# At5g26800 (FUNCTIONS IN: molecular_function unknown) in Arabidopsis thaliana

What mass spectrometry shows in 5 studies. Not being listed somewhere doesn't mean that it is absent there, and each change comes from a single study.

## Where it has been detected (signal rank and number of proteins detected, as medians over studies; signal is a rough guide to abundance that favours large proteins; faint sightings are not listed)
* cultured cells  rank 900 of 2800 (1 study)
* whole plant  rank 4700 of 10000 (1 study)
* seedling  rank 4200 of 6100 (1 study)

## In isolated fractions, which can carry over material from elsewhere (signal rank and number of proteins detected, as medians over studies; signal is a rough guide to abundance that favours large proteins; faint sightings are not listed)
* cultured cells, clathrin-coated vesicles  rank 1000 of 3400 (1 study)

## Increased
* leaves of mature rosette of Arabidopsis thaliana | ciaf1-1 mutant vs wild type Col-0 | 1.3x (n=2)